## Probable Fe(2+)-trafficking protein (PA5148) in Pseudomonas aeruginosa

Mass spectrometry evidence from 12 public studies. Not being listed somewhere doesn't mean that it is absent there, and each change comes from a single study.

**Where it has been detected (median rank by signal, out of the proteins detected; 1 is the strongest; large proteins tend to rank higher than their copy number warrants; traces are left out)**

cultured cells: no. 820 of 2800 (9 studies, middle half 560 to 1200)
cultured cells (Pseudomonas aeruginosa with Pseudomonas phage phiKZ): no. 1400 of 3300 (1 study)
cultured cells (Pseudomonas aeruginosa with Pseudomonas phage WCHPA-P1): no. 2300 of 3400 (1 study)

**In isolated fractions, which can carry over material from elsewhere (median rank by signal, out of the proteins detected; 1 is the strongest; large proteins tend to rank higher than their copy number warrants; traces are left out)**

cultured cells, soluble fraction: no. 270 of 2200 (1 study)
cultured cells, membranes: no. 430 of 3600 (1 study)

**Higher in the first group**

hydrogen peroxide (2 h) vs untreated 2 h control [Pseudomonas aeruginosa clinical isolate LESB58 grown in cation-adjusted Mueller-Hinton broth]: 1.5-fold (n=4)

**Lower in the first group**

carbenicillin (4 h) vs untreated 4 h control [Pseudomonas aeruginosa clinical isolate LESB58 grown in cation-adjusted Mueller-Hinton broth]: 1.7-fold (n=4)
piperacillin (4 h) vs untreated 4 h control [Pseudomonas aeruginosa clinical isolate LESB58 grown in cation-adjusted Mueller-Hinton broth]: 1.5-fold (n=4)